**Sus scrofa CDA Cytidine deaminase**

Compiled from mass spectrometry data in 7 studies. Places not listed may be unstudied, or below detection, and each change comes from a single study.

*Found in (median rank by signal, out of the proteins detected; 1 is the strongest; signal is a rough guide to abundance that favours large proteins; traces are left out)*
pancreatic ductal organoids [#650 of 8300 (1 study)]
pancreas [#810 of 6500 (2 studies, 630 to 990)]
stomach pylorus [#860 of 3000 (1 study)]
endometrium [#1600 of 5100 (1 study)]
distal colon [#1400 of 3200 (1 study)]
stomach fundus [#1400 of 2400 (1 study)]
kidney [#2000 of 3300 (1 study)]

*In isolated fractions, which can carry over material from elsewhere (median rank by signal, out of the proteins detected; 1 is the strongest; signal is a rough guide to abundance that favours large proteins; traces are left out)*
kidney, cytosol [#460 of 1600 (1 study)]